Title: Labeo rohita ROHU_015601, Myosin-11-like isoform X1

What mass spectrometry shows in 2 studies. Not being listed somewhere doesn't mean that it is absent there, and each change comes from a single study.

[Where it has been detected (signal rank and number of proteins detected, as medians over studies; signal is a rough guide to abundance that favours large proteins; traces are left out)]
- intestine; #1 of 2000 (1 study)
- kidney (Labeo rohita with Edwardsiella tarda); #10 of 660 (1 study)
- kidney; #22 of 820 (1 study)